Title: GLMP, Uncharacterized protein in Gallus gallus [A0A1L1RPC8]

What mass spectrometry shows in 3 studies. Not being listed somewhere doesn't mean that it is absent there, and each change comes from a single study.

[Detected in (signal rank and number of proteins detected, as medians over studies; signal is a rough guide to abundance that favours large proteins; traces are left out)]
• midbrain [rank 2000 of 5800 (1 study)]
• DT40 cells [rank 3800 of 6100 (1 study)]

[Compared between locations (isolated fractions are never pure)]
• migrasomes (collagen) vs cell body, in Gallus gallus embryo cells: 2.5× higher (n=3)
• migrasomes (trypsin) vs cell body, in Gallus gallus embryo cells: 2.5× higher (n=2)